**Vegfd – Vascular endothelial growth factor D, Mus musculus**

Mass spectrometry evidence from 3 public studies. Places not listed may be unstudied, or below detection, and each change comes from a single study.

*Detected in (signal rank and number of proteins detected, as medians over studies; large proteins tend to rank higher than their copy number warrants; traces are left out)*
- fibroblasts [no. 4500 of 7900 (1 study)]

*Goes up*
- trametinib plus nintedanib (7 days) vs untreated, in secreted proteins in concentrated culture supernatant of mouse 9091 pancreatic cancer cells: quantified only in 9091 day 7 (n=3)
- Fbn1 G234D/G234D homozygous mutant vs wild type, in secretome of cultured mouse dermal fibroblasts: 2-fold (n=3)